== 3,4-Methylene heptanoylglycine ==

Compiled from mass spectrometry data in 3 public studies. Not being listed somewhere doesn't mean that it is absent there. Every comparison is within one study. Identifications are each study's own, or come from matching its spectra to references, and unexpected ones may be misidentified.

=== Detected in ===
urine (Homo sapiens)  1 study
blood plasma (Mus musculus)  1 study
blood serum (Mus musculus)  1 study